Bacillus subtilis Spermidine/spermine N(1)-acetyltransferase (paiA)

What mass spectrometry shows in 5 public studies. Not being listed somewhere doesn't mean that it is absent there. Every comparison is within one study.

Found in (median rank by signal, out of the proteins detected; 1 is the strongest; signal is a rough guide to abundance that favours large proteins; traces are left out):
- spores and germinating cells	no. 970 of 1500 (1 study)
- cultured cells	no. 1100 of 1900 (2 studies, 820 to 1400)

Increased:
- 3% ethanol (60 min) vs untreated, in rsbRA/rsbS stop-codon strain — Bacillus subtilis PY79 cells with stop codons in rsbRA and rsbS and deletion of other stressosome components — quantified only in Stop ethanol (n=3)
- 15 min at 54 °C vs before heat shock, wild type — Bacillus subtilis cultures grown in LB medium at 37 °C — 3.5× (n=3)
- 30 min at 54 °C vs before heat shock, wild type — Bacillus subtilis cultures grown in LB medium at 37 °C — 4.3× (n=3)
- 30 min at 54 °C vs before heat shock, ymcA deletion — Bacillus subtilis cultures grown in LB medium at 37 °C — 6.6× (n=3)
- 20 h vs 8 h of biofilm growth — pellicle biofilm of Bacillus subtilis NCIB 3610 — 2.1× (n=3)
- 32 h vs 8 h of biofilm growth — pellicle biofilm of Bacillus subtilis NCIB 3610 — 3× (n=3)